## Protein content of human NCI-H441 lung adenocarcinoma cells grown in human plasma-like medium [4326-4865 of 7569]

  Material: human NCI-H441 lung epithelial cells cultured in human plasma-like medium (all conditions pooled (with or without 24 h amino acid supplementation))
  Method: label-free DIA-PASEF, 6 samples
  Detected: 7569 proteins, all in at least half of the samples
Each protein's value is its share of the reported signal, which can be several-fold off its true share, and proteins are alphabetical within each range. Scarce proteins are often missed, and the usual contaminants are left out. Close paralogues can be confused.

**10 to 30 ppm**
  Acyl-CoA-binding domain-containing protein 6 (ACBD6)
  Peroxisomal acyl-coenzyme A oxidase 3 (ACOX3)
  Lysophosphatidic acid phosphatase type 6 (ACP6)
  Disintegrin and metalloproteinase domain-containing protein 17 (ADAM17)
  1-acyl-sn-glycerol-3-phosphate acyltransferase epsilon (AGPAT5)
  Aryl hydrocarbon receptor (AHR)
  Allograft inflammatory factor 1-like (AIF1L)
  Mitochondrial 10-formyltetrahydrofolate dehydrogenase (ALDH1L2)
  DNA oxidative demethylase ALKBH2 (ALKBH2)
  Alpha-ketoglutarate-dependent dioxygenase alkB homolog 4 (ALKBH4)
  Alkaline phosphatase, germ cell type (ALPG)
  Nuclear protein AMMECR1 (AMMECR1)
  Anaphase-promoting complex subunit 2 (ANAPC2)
  Anaphase-promoting complex subunit 5 (ANAPC5)
  Ankyrin repeat and LEM domain-containing protein 2 (ANKLE2)
  Anthrax toxin receptor 2 (ANTXR2)
  DNA dC->dU-editing enzyme APOBEC-3B (APOBEC3B)
  DNA dC->dU-editing enzyme APOBEC-3C (APOBEC3C)
  DCC-interacting protein 13-beta (APPL2)
  Aprataxin (APTX)
  Brefeldin A-inhibited guanine nucleotide-exchange protein 3 (ARFGEF3)
  Rho GTPase-activating protein 27 (ARHGAP27)
  Rho GTPase-activating protein 45 (ARHGAP45)
  Rho GTPase-activating protein 5 (ARHGAP5)
  Rho guanine nucleotide exchange factor 10 (ARHGEF10)
  Rho guanine nucleotide exchange factor 18 (ARHGEF18)
  AT-rich interactive domain-containing protein 1B (ARID1B)
  E3 ubiquitin-protein ligase ARIH2 (ARIH2)
  Protein ARK2N (ARK2N)
  Armadillo-like helical domain-containing protein 3 (ARMH3)
  Arrestin domain-containing protein 1 (ARRDC1)
  Arylsulfatase B (ARSB)
  Histone chaperone ASF1B (ASF1B)
  Argininosuccinate synthase (ASS1)
  Serine-protein kinase ATM (ATM)
  Phospholipid-transporting ATPase IH (ATP11A)
  Endoplasmic reticulum transmembrane helix translocase (ATP13A1)
  V-type proton ATPase 116 kDa subunit a 2 (ATP6V0A2)
  Copper-transporting ATPase 1 (ATP7A)
  Phospholipid-transporting ATPase IC (ATP8B1)
  Beta-1,4-glucuronyltransferase 1 (B4GAT1)
  Breast cancer anti-estrogen resistance protein 3 (BCAR3)
  B-cell CLL/lymphoma 9-like protein (BCL9L)
  Beclin-1 (BECN1)
  BET1-like protein (BET1L)
  Protein bicaudal D homolog 2 (BICD2)
  Biogenesis of lysosome-related organelles complex 1 subunit 3 (BLOC1S3)
  BolA-like protein 1 (BOLA1)
  BSD domain-containing protein 1 (BSDC1)
  UPF0690 protein C1orf52 (C1orf52)
  C2 domain-containing protein 5 (C2CD5)
  Uncharacterized protein C6orf47 (C6orf47)
  Uncharacterized protein C8orf34 (C8orf34)
  Caspase activity and apoptosis inhibitor 1 (CAAP1)
  Calmodulin-regulated spectrin-associated protein 3 (CAMSAP3)
  Caspase recruitment domain-containing protein 19 (CARD19)
  Coiled-coil domain-containing protein 22 (CCDC22)
  Coiled-coil domain-containing protein 71L (CCDC71L)
  Coiled-coil domain-containing protein 93 (CCDC93)
  Cyclin-T1 (CCNT1)
  Cell cycle progression protein 1 (CCPG1)
  Pre-mRNA-processing factor 17 (CDC40)
  Serine/threonine-protein kinase MRCK gamma (CDC42BPG)
  Cdc42 effector protein 1 (CDC42EP1)
  Cdc42 effector protein 3 (CDC42EP3)
  Borealin (CDCA8)
  Cyclin-dependent kinase 19 (CDK19)
  Cyclin-dependent kinase 4 (CDK4)
  Centromere protein C (CENPC)
  Centromere protein F (CENPF)
  Centrosomal protein of 131 kDa (CEP131)
  Centrosomal protein of 44 kDa (CEP44)
  Centrosomal protein of 85 kDa (CEP85)
  Centrosomal protein of 97 kDa (CEP97)
  Cilia- and flagella-associated protein 298 (CFAP298)
  Chromodomain-helicase-DNA-binding protein 8 (CHD8)
  Chitinase-3-like protein 1 (CHI3L1)
  Inhibitor of nuclear factor kappa-B kinase subunit alpha (CHUK)
  Cytosolic iron-sulfur assembly component 3 (CIAO3)
  Cap-specific mRNA (nucleoside-2'-O-)-methyltransferase 2 (CMTR2)
  Metal transporter CNNM3 (CNNM3)
  CCR4-NOT transcription complex subunit 6-like (CNOT6L)
  CCR4-NOT transcription complex subunit 8 (CNOT8)
  Collagen alpha-1(XVIII) chain (COL18A1)
  Collagen alpha-2(I) chain (COL1A2)
  COMM domain-containing protein 2 (COMMD2)
  COMM domain-containing protein 3 (COMMD3)
  COMM domain-containing protein 4 (COMMD4)
  Cytochrome c oxidase assembly protein COX19 (COX19)
  Protein disulfide isomerase CRELD2 (CRELD2)
  Cysteine-rich protein 2 (CRIP2)
  Cartilage-associated protein (CRTAP)
  Lambda-crystallin homolog (CRYL1)
  Cystatin-M (CST6)
  Di-N-acetylchitobiase (CTBS)
  Collagen triple helix repeat-containing protein 1 (CTHRC1)
  Pro-cathepsin H (CTSH)
  Cullin-7 (CUL7)
  Protein CUSTOS (CUSTOS)
  Copper homeostasis protein cutC homolog (CUTC)
  Coxsackievirus and adenovirus receptor (CXADR)
  Ubiquitin carboxyl-terminal hydrolase CYLD (CYLD)
  DDB1- and CUL4-associated factor 1 (DCAF1)
  Discoidin, CUB and LCCL domain-containing protein 2 (DCBLD2)
  mRNA-decapping enzyme 1A (DCP1A)
  Probable ATP-dependent RNA helicase DDX43 (DDX43)
  DENN domain-containing protein 4C (DENND4C)
  Deoxyribose-phosphate aldolase (DERA)
  DET1 homolog (DET1)
  Deoxyhypusine synthase (DHPS)
  Putative pre-mRNA-splicing factor ATP-dependent RNA helicase DHX32 (DHX32)
  Probable ATP-dependent RNA helicase DHX34 (DHX34)
  Probable ATP-dependent RNA helicase DHX35 (DHX35)
  DIS3-like exonuclease 2 (DIS3L2)
  DnaJ homolog subfamily B member 12 (DNAJB12)
  DnaJ homolog subfamily B member 4 (DNAJB4)
  DnaJ homolog subfamily C member 21 (DNAJC21)
  DnaJ homolog subfamily C member 30, mitochondrial (DNAJC30)
  Dynamin-binding protein (DNMBP)
  Deoxyhypusine hydroxylase (DOHH)
  Dihydropyrimidine dehydrogenase [NADP(+)] (DPYD)
  Sister chromatid cohesion protein DCC1 (DSCC1)
  Kinetochore-associated protein DSN1 homolog (DSN1)
  E3 ubiquitin-protein ligase DTX3L (DTX3L)
  Dual specificity protein phosphatase 14 (DUSP14)
  E2F-associated phosphoprotein (EAPP)
  EGF-containing fibulin-like extracellular matrix protein 1 (EFEMP1)
  Protein EFR3 homolog A (EFR3A)
  Egl nine homolog 1 (EGLN1)
  Eukaryotic translation initiation factor 4E type 2 (EIF4E2)
  EARP and GARP complex-interacting protein 1 (EIPR1)
  ETS-related transcription factor Elf-3 (ELF3)
  Engulfment and cell motility protein 2 (ELMO2)
  Elongator complex protein 2 (ELP2)
  ER membrane protein complex subunit 10 (EMC10)
  Beta-enolase (ENO3)
  EPM2A-interacting protein 1 (EPM2AIP1)
  Epidermal growth factor receptor kinase substrate 8-like protein 3 (EPS8L3)
  Transcription factor ETV6 (ETV6)
  Exonuclease 3'-5' domain-containing protein 2 (EXD2)
  Nuclease EXOG, mitochondrial (EXOG)
  Acyl-CoA (8-3)-desaturase (FADS1)
  Fas apoptotic inhibitory molecule 1 (FAIM)
  Serine protease FAM111A (FAM111A)
  Protein FAM136A (FAM136A)
  Protein FAM177A1 (FAM177A1)
  Glycosaminoglycan xylosylkinase (FAM20B)
  Protein FAM210A (FAM210A)
  Protein FAM83A (FAM83A)
  Protein FAM83D (FAM83D)
  Fatty acyl-CoA reductase 1 (FAR1)
  Phenylalanine--tRNA ligase, mitochondrial (FARS2)
  F-box/LRR-repeat protein 20 (FBXL20)
  F-box only protein 28 (FBXO28)
  F-box only protein 3 (FBXO3)
  F-box only protein 7 (FBXO7)
  F-BAR and double SH3 domains protein 1 (FCHSD1)
  F-BAR and double SH3 domains protein 2 (FCHSD2)
  Filamin-C (FLNC)
  Forkhead box protein K2 (FOXK2)
  Forkhead box protein P1 (FOXP1)
  Fucose-1-phosphate guanylyltransferase (FPGT)
  Polypeptide N-acetylgalactosaminyltransferase 5 (GALNT5)
  Guanidinoacetate N-methyltransferase (GAMT)
  2-amino-3-ketobutyrate coenzyme A ligase, mitochondrial (GCAT)
  Glutaryl-CoA dehydrogenase, mitochondrial (GCDH)
  Intron Large complex component GCFC2 (GCFC2)
  Glycerophosphodiester phosphodiesterase 1 (GDE1)
  Glomulin (GLMN)
  Guanine nucleotide-binding protein subunit alpha-15 (GNA15)
  Guanine nucleotide-binding protein subunit beta-like protein 1 (GNB1L)
  GPALPP motifs-containing protein 1 (GPALPP1)
  G patch domain-containing protein 11 (GPATCH11)
  GPN-loop GTPase 1 (GPN1)
  Grainyhead-like protein 2 homolog (GRHL2)
  GrpE protein homolog 2, mitochondrial (GRPEL2)
  Glutathione S-transferase Mu 1 (GSTM1)
  General transcription factor IIE subunit 1 (GTF2E1)
  General transcription factor IIH subunit 4 (GTF2H4)
  GTP-binding protein 2 (GTPBP2)
  Putative GTP-binding protein 6 (GTPBP6)
  Translation factor GUF1, mitochondrial (GUF1)
  Beta-glucuronidase (GUSB)
  Holocytochrome c-type synthase (HCCS)
  Histone deacetylase 3 (HDAC3)
  Haloacid dehalogenase-like hydrolase domain-containing protein 2 (HDHD2)
  HEAT repeat-containing protein 5B (HEATR5B)
  E3 ubiquitin-protein ligase HECTD3 (HECTD3)
  Lymphoid-specific helicase (HELLS)
  3'-5' exoribonuclease HELZ2 (HELZ2)
  Hereditary hemochromatosis protein (HFE)
  Protein HID1 (HID1)
  Hypoxia-inducible factor 1-alpha inhibitor (HIF1AN)
  Hydroxymethylglutaryl-CoA synthase, cytoplasmic (HMGCS1)
  BLOC-2 complex member HPS3 (HPS3)
  BLOC-2 complex member HPS6 (HPS6)
  HCLS1-binding protein 3 (HS1BP3)
  (3R)-3-hydroxyacyl-CoA dehydrogenase (HSD17B8)
  Basement membrane-specific heparan sulfate proteoglycan core protein (HSPG2)
  Hyccin (HYCC1)
  Isoamyl acetate-hydrolyzing esterase 1 homolog (IAH1)
  Intraflagellar transport protein 74 homolog (IFT74)
  Insulin-like growth factor 2 mRNA-binding protein 1 (IGF2BP1)
  Inosine-5'-monophosphate dehydrogenase 1 (IMPDH1)
  Inner centromere protein (INCENP)
  Integrator complex subunit 10 (INTS10)
  Integrator complex subunit 5 (INTS5)
  Integrator complex subunit 7 (INTS7)
  Integrator complex subunit 8 (INTS8)
  Integrator complex subunit 9 (INTS9)
  Interferon regulatory factor 2-binding protein 1 (IRF2BP1)
  Probable E3 ubiquitin-protein ligase IRF2BPL (IRF2BPL)
  Protein ITPRID2 (ITPRID2)
  Junctophilin-1 (JPH1)
  Katanin p60 ATPase-containing subunit A1 (KATNA1)
  BTB/POZ domain-containing protein KCTD21 (KCTD21)
  Lysine-specific demethylase 4A (KDM4A)
  Uncharacterized protein KIAA1143 (KIAA1143)
  Sickle tail protein homolog (KIAA1217)
  Kinesin-like protein KIF13B (KIF13B)
  Kinesin-like protein KIF22 (KIF22)
  Kinesin light chain 3 (KLC3)
  Kinesin light chain 4 (KLC4)
  Kelch domain-containing protein 4 (KLHDC4)
  Protein KTI12 homolog (KTI12)
  Serine beta-lactamase-like protein LACTB, mitochondrial (LACTB)
  Laminin subunit alpha-3 (LAMA3)
  Laminin subunit alpha-5 (LAMA5)
  La-related protein 4 (LARP4)
  Serine/threonine-protein kinase LMTK2 (LMTK2)
  Lysophosphatidylcholine acyltransferase 2 (LPCAT2)
  Lysophospholipid acyltransferase LPCAT4 (LPCAT4)
  Leucine-rich repeat flightless-interacting protein 2 (LRRFIP2)
  Protein LTV1 homolog (LTV1)
  Complex III assembly factor LYRM7 (LYRM7)
  Membrane-associated guanylate kinase, WW and PDZ domain-containing protein 1 (MAGI1)
  Amine oxidase [flavin-containing] B (MAOB)
  Mitogen-activated protein kinase kinase kinase kinase 5 (MAP4K5)
  Methionine--tRNA ligase, mitochondrial (MARS2)
  Protein max (MAX)
  Myc-associated zinc finger protein (MAZ)
  Methyl-CpG-binding domain protein 3 (MBD3)
  Germinal-center associated nuclear protein (MCM3AP)
  Mitochondrial calcium uniporter regulator 1 (MCUR1)
  Mediator of RNA polymerase II transcription subunit 16 (MED16)
  Mediator of RNA polymerase II transcription subunit 4 (MED4)
  Mediator of RNA polymerase II transcription subunit 8 (MED8)
  Maternal embryonic leucine zipper kinase (MELK)
  [F-actin]-monooxygenase MICAL2 (MICAL2)
  Calcium uptake protein 2, mitochondrial (MICU2)
  E3 ubiquitin-protein ligase Midline-1 (MID1)
  GATOR2 complex protein MIOS (MIOS)
  E3 ubiquitin-protein ligase makorin-1 (MKRN1)
  Myeloid leukemia factor 2 (MLF2)
  DNA mismatch repair protein Mlh1 (MLH1)
  MOB kinase activator 3A (MOB3A)
  Adenylyltransferase and sulfurtransferase MOCS3 (MOCS3)
  Vacuolar fusion protein MON1 homolog A (MON1A)
  Myocardin-related transcription factor B (MRTFB)
  Methylsterol monooxygenase 1 (MSMO1)
  Macrophage-stimulating protein receptor (MST1R)
  Peptide chain release factor 1, mitochondrial (MTRF1)
  Mucin-5AC (MUC5AC)
  c-Myc-binding protein (MYCBP)
  Unconventional myosin-XVB (MYO15B)
  NEDD4-binding protein 1 (N4BP1)
  NGFI-A-binding protein 2 (NAB2)
  Neurobeachin-like protein 2 (NBEAL2)
  Condensin-2 complex subunit D3 (NCAPD3)
  Nuclear cap-binding protein subunit 3 (NCBP3)
  Cytoplasmic protein NCK2 (NCK2)
  Nebulette (NEBL)
  NFATC2-interacting protein (NFATC2IP)
  NF-kappa-B inhibitor alpha (NFKBIA)
  Peptide-N(4)-(N-acetyl-beta-glucosaminyl)asparagine amidase (NGLY1)
  Protein Niban 1 (NIBAN1)
  Nucleoside diphosphate kinase, mitochondrial (NME4)
  Nicotinamide riboside kinase 1 (NMRK1)
  NAD(P) transhydrogenase, mitochondrial (NNT)
  Nucleolar protein 3 (NOL3)
  Nucleolar protein 8 (NOL8)
  H/ACA ribonucleoprotein complex subunit 3 (NOP10)
  Neurogenic locus notch homolog protein 2 (NOTCH2)
  Non-structural maintenance of chromosomes element 4 homolog A (NSMCE4A)
  5'-nucleotidase domain-containing protein 2 (NT5DC2)
  NudC domain-containing protein 3 (NUDCD3)
  Uridine diphosphate glucose pyrophosphatase NUDT14 (NUDT14)
  Nucleotide triphosphate diphosphatase NUDT15 (NUDT15)
  Nuclear valosin-containing protein-like (NVL)
  Opioid growth factor receptor-like protein 1 (OGFRL1)
  5-oxoprolinase (OPLAH)
  Origin recognition complex subunit 2 (ORC2)
  Transmembrane prolyl 4-hydroxylase (P4HTM)
  Protein PALS1 (PALS1)
  Pannexin-1 (PANX1)
  Partitioning defective 3 homolog (PARD3)
  mRNA (2'-O-methyladenosine-N(6)-)-methyltransferase (PCIF1)
  Pericentrin (PCNT)
  Phosphatidylcholine transfer protein (PCTP)
  Phosducin-like protein (PDCL)
  Myomegalin (PDE4DIP)
  3-phosphoinositide-dependent protein kinase 1 (PDPK1)
  Peroxisome biogenesis factor 10 (PEX10)
  Peroxisomal membrane protein PEX13 (PEX13)
  Peroxisomal targeting signal 1 receptor (PEX5)
  Prefoldin subunit 5 (PFDN5)
  6-phosphofructo-2-kinase/fructose-2,6-bisphosphatase 3 (PFKFB3)
  Phosphatase and actin regulator 4 (PHACTR4)
  PHD finger protein 3 (PHF3)
  Histone lysine demethylase PHF8 (PHF8)
  PH-interacting protein (PHIP)
  Pleckstrin homology-like domain family A member 1 (PHLDA1)
  Pleckstrin homology-like domain family A member 2 (PHLDA2)
  PRKCA-binding protein (PICK1)
  Phosphatidylinositol 4,5-bisphosphate 3-kinase catalytic subunit beta isoform (PIK3CB)
  Phosphatidylinositol 3-kinase regulatory subunit beta (PIK3R2)
  Pleckstrin homology domain-containing family F member 1 (PLEKHF1)
  Patatin-like phospholipase domain-containing protein 2 (PNPLA2)
  Calcium-independent phospholipase A2-gamma (PNPLA8)
  DNA polymerase subunit gamma-1 (POLG)
  DNA polymerase subunit gamma-2 (POLG2)
  DNA-directed RNA polymerase III subunit RPC1 (POLR3A)
  DNA-directed RNA polymerase III subunit RPC2 (POLR3B)
  DNA-directed RNA polymerase III subunit RPC3 (POLR3C)
  DNA-directed RNA polymerase III subunit RPC4 (POLR3D)
  DNA-directed RNA polymerase, mitochondrial (POLRMT)
  Ribonuclease P/MRP protein subunit POP5 (POP5)
  POU domain, class 2, transcription factor 1 (POU2F1)
  Periphilin-1 (PPHLN1)
  RING-type E3 ubiquitin-protein ligase PPIL2 (PPIL2)
  Protoporphyrinogen oxidase (PPOX)
  Serine/threonine-protein phosphatase 1 regulatory subunit 10 (PPP1R10)
  Phostensin (PPP1R18)
  Protein phosphatase 1 regulatory subunit 21 (PPP1R21)
  Neurabin-1 (PPP1R9A)
  Neurabin-2 (PPP1R9B)
  Serine/threonine-protein phosphatase 2A 55 kDa regulatory subunit B delta isoform (PPP2R2D)
  Protein phosphatase PTC7 homolog (PPTC7)
  Protein regulator of cytokinesis 1 (PRC1)
  5'-AMP-activated protein kinase subunit beta-1 (PRKAB1)
  Protein kinase C alpha type (PRKCA)
  Mitochondrial ribonuclease P catalytic subunit (PRORP)
  Vitamin K-dependent protein S (PROS1)
  Phosphoribosyltransferase domain-containing protein 1 (PRTFDC1)
  Prostamide/prostaglandin F synthase (PRXL2B)
  Proteasome assembly chaperone 2 (PSMG2)
  Phosphatidylserine synthase 2 (PTDSS2)
  Tyrosine-protein phosphatase non-receptor type 2 (PTPN2)
  Receptor-type tyrosine-protein phosphatase F (PTPRF)
  Poliovirus receptor (PVR)
  Pygopus homolog 2 (PYGO2)
  Ras-related protein Rab-30 (RAB30)
  Ras-related protein Rab-4B (RAB4B)
  Rab9 effector protein with kelch motifs (RABEPK)
  RalA-binding protein 1 (RALBP1)
  Ran-binding protein 10 (RANBP10)
  Ras GTPase-activating protein nGAP (RASAL2)
  RB1-inducible coiled-coil protein 1 (RB1CC1)
  Putative ribosome-binding factor A, mitochondrial (RBFA)
  RNA-binding protein 6 (RBM6)
  RNA binding motif protein, X-linked-like-1 (RBMXL1)
  Recombining binding protein suppressor of hairless (RBPJ)
  REST corepressor 3 (RCOR3)
  ATP-dependent DNA helicase Q5 (RECQL5)
  DNA-binding protein REPIN1 (REPIN1)
  All-trans-retinol 13,14-reductase (RETSAT)
  RAB7A-interacting MON1-CCZ1 complex subunit 1 (RIMOC1)
  Ras and Rab interactor 1 (RIN1)
  Receptor-interacting serine/threonine-protein kinase 2 (RIPK2)
  Regulator of MON1-CCZ1 complex (RMC1)
  E3 ubiquitin-protein ligase RNF126 (RNF126)
  E3 ubiquitin-protein ligase RING2 (RNF2)
  E3 ubiquitin-protein ligase RNF25 (RNF25)
  RNA polymerase II-associated protein 1 (RPAP1)
  Ribonuclease P protein subunit p21 (RPP21)
  Active regulator of SIRT1 (RPS19BP1)
  Regulatory-associated protein of mTOR (RPTOR)
  Pseudouridylate synthase RPUSD2 (RPUSD2)
  Ras-related protein R-Ras2 (RRAS2)
  RWD domain-containing protein 4 (RWDD4)
  Myotubularin-related protein 5 (SBF1)
  Succinate dehydrogenase cytochrome b560 subunit, mitochondrial (SDHC)
  Selenoprotein H (SELENOH)
  Serpin B9 (SERPINB9)
  Histone-lysine N-methyltransferase SETD1A (SETD1A)
  Splicing factor, suppressor of white-apricot homolog (SFSWAP)
  Sideroflexin-4 (SFXN4)
  Small glutamine-rich tetratricopeptide repeat-containing protein beta (SGTB)
  SH2 domain-containing protein 3A (SH2D3A)
  SH3 domain-binding protein 1 (SH3BP1)
  SH3 domain-binding protein 4 (SH3BP4)
  Shiftless antiviral inhibitor of ribosomal frameshifting protein (SHFL)
  Leucine-rich repeat protein SHOC-2 (SHOC2)
  E3 ubiquitin-protein ligase SHPRH (SHPRH)
  Signal-induced proliferation-associated 1-like protein 1 (SIPA1L1)
  Signal-induced proliferation-associated 1-like protein 3 (SIPA1L3)
  NAD-dependent protein deacetylase sirtuin-1 (SIRT1)
  NAD-dependent protein deacetylase sirtuin-2 (SIRT2)
  S-phase kinase-associated protein 2 (SKP2)
  Histone RNA hairpin-binding protein (SLBP)
  Natural resistance-associated macrophage protein 2 (SLC11A2)
  Solute carrier family 12 member 9 (SLC12A9)
  Mitochondrial ornithine transporter 1 (SLC25A15)
  Mitochondrial carnitine/acylcarnitine carrier protein (SLC25A20)
  Long-chain fatty acid transport protein 1 (SLC27A1)
  Proton-coupled zinc antiporter SLC30A5 (SLC30A5)
  Zinc transporter 6 (SLC30A6)
  Proton-coupled zinc antiporter SLC30A9, mitochondrial (SLC30A9)
  Sodium-coupled neutral amino acid symporter 1 (SLC38A1)
  Solute carrier family 41 member 3 (SLC41A3)
  Proton-coupled folate transporter (SLC46A1)
  Schlafen family member 11 (SLFN11)
  Ribosome biogenesis protein SLX9 homolog (SLX9)
  Mothers against decapentaplegic homolog 1 (SMAD1)
  Mothers against decapentaplegic homolog 3 (SMAD3)
  Mothers against decapentaplegic homolog 4 (SMAD4)
  SWI/SNF-related matrix-associated actin-dependent regulator of chromatin subfamily A containing DEAD/H box 1 (SMARCAD1)
  Structural maintenance of chromosomes protein 6 (SMC6)
  Serine/threonine-protein kinase SMG1 (SMG1)
  Synaptosomal-associated protein 29 (SNAP29)
  Sorting nexin-7 (SNX7)
  Sortilin-related receptor (SORL1)
  Sperm-associated antigen 7 (SPAG7)
  Spastin (SPAST)
  Cytospin-A (SPECC1L)
  Msx2-interacting protein (SPEN)
  Mitochondrial inner membrane m-AAA protease component paraplegin (SPG7)
  Protein SPT2 homolog (SPTY2D1)
  SLIT-ROBO Rho GTPase-activating protein 1 (SRGAP1)
  Suppressor of tumorigenicity 14 protein (ST14)
  Cohesin subunit SA-1 (STAG1)
  STEAP1 protein (STEAP1)
  Stromal interaction molecule 2 (STIM2)
  Serine/threonine-protein kinase 17B (STK17B)
  Receptor for retinol uptake STRA6 (STRA6)
  Striatin-interacting protein 1 (STRIP1)
  Striatin-interacting protein 2 (STRIP2)
  Syntaxin-17 (STX17)
  Syntaxin-6 (STX6)
  Syntaxin-8 (STX8)
  Syntaxin-binding protein 1 (STXBP1)
  Surfeit locus protein 1 (SURF1)
  Surfeit locus protein 6 (SURF6)
  Pre-mRNA-splicing factor SYF2 (SYF2)
  Transcriptional adapter 2-beta (TADA2B)
  Transcription initiation factor TFIID subunit 5 (TAF5)
  TAF5-like RNA polymerase II p300/CBP-associated factor-associated factor 65 kDa subunit 5L (TAF5L)
  Transcription initiation factor TFIID subunit 6 (TAF6)
  TAF6-like RNA polymerase II p300/CBP-associated factor-associated factor 65 kDa subunit 6L (TAF6L)
  Serine/threonine-protein kinase TAO2 (TAOK2)
  Tapasin-related protein (TAPBPL)
  Threonine aspartase 1 (TASP1)
  TBC1 domain family member 2A (TBC1D2)
  TBC1 domain family member 2B (TBC1D2B)
  Tyrosyl-DNA phosphodiesterase 1 (TDP1)
  Terminal nucleotidyltransferase 4B (TENT4B)
  Telomeric repeat-binding factor 2 (TERF2)
  Transforming growth factor-beta receptor-associated protein 1 (TGFBRAP1)
  Trimethylguanosine synthase (TGS1)
  tRNA (32-2'-O)-methyltransferase regulator THADA (THADA)
  52 kDa repressor of the inhibitor of the protein kinase (THAP12)
  THO complex subunit 7 (THOC7)
  Thiamine-triphosphatase (THTPA)
  Metalloproteinase inhibitor 1 (TIMP1)
  Transducin-like enhancer protein 1 (TLE1)
  Voltage-gated chloride channel TMC4 (TMC4)
  Transmembrane emp24 domain-containing protein 3 (TMED3)
  Transmembrane protein 135 (TMEM135)
  Transmembrane protein 181 (TMEM181)
  Membralin (TMEM259)
  DGAT1/2-independent enzyme synthesizing storage lipids (TMEM68)
  Transmembrane protein with metallophosphoesterase domain (TMPPE)
  Thiol S-methyltransferase TMT1B (TMT1B)
  Tenascin (TNC)
  TNFAIP3-interacting protein 1 (TNIP1)
  TraB domain-containing protein (TRABD)
  Trafficking protein particle complex subunit 12 (TRAPPC12)
  Trafficking protein particle complex subunit 8 (TRAPPC8)
  E3 ubiquitin-protein ligase TRIM11 (TRIM11)
  Zinc finger protein RFP (TRIM27)
  E3 ubiquitin-protein ligase TRIM38 (TRIM38)
  tRNA dimethylallyltransferase (TRIT1)
  tRNA (adenine(58)-N(1))-methyltransferase non-catalytic subunit TRM6 (TRMT6)
  tRNA (adenine(58)-N(1))-methyltransferase catalytic subunit TRMT61A (TRMT61A)
  tRNA 2'-phosphotransferase 1 (TRPT1)
  Tsukushi (TSKU)
  Tetraspanin-13 (TSPAN13)
  Tetraspanin-14 (TSPAN14)
  Tetratricopeptide repeat protein 27 (TTC27)
  Tetratricopeptide repeat protein 5 (TTC5)
  Tetratricopeptide repeat protein 9A (TTC9)
  Alpha-tocopherol transfer protein-like (TTPAL)
  Tuftelin (TUFT1)
  Thioredoxin domain-containing protein 15 (TXNDC15)
  Non-receptor tyrosine-protein kinase TYK2 (TYK2)
  tRNA wybutosine-synthesizing protein 5 (TYW5)
  Ubiquitin-conjugating enzyme E2 J1 (UBE2J1)
  UbiA prenyltransferase domain-containing protein 1 (UBIAD1)
  E3 ubiquitin-protein ligase UBR2 (UBR2)
  UBX domain-containing protein 6 (UBXN6)
  Ubiquitin carboxyl-terminal hydrolase isozyme L1 (UCHL1)
  Unconventional prefoldin RPB5 interactor 1 (URI1)
  Ubiquitin carboxyl-terminal hydrolase 11 (USP11)
  Ubiquitin carboxyl-terminal hydrolase 19 (USP19)
  Ubiquitin carboxyl-terminal hydrolase 36 (USP36)
  Ubiquitin carboxyl-terminal hydrolase 43 (USP43)
  Ubiquitin carboxyl-terminal hydrolase 46 (USP46)
  Ubiquitin carboxyl-terminal hydrolase 54 (USP54)
  Vang-like protein 1 (VANGL1)
  Vezatin (VEZT)
  Vacuolar protein sorting-associated protein 18 homolog (VPS18)
  Vacuolar protein sorting-associated protein 33B (VPS33B)
  VPS35 endosomal protein-sorting factor-like (VPS35L)
  Vacuolar protein-sorting-associated protein 36 (VPS36)
  V-set and immunoglobulin domain-containing protein 2 (VSIG2)
  Wings apart-like protein homolog (WAPL)
  Tryptophan--tRNA ligase, mitochondrial (WARS2)
  WW domain-binding protein 2 (WBP2)
  WD repeat domain phosphoinositide-interacting protein 3 (WDR45B)
  WD repeat-containing protein 55 (WDR55)
  tRNA (34-2'-O)-methyltransferase regulator WDR6 (WDR6)
  WD repeat-containing protein 76 (WDR76)
  Telomerase Cajal body protein 1 (WRAP53)
  Protein YIPF5 (YIPF5)
  Splicing factor YJU2 (YJU2)
  Protein archease (ZBTB8OS)
  Zinc finger CCCH domain-containing protein 4 (ZC3H4)
  Zinc finger CCCH domain-containing protein 7B (ZC3H7B)
  Zinc finger CCHC domain-containing protein 17 (ZCCHC17)
  Palmitoyltransferase ZDHHC20 (ZDHHC20)
  mRNA decay activator protein ZFP36L1 (ZFP36L1)
  E3 ubiquitin-protein ligase ZFP91 (ZFP91)
  Zinc finger protein ZIC 2 (ZIC2)
  Zinc finger protein with KRAB and SCAN domains 1 (ZKSCAN1)
  Zinc finger protein 148 (ZNF148)
  Zinc finger protein 24 (ZNF24)
  Cytoplasmic 60S subunit biogenesis factor ZNF622 (ZNF622)
  Zinc finger protein 768 (ZNF768)
  Zinc finger protein 787 (ZNF787)
  Zinc finger protein 800 (ZNF800)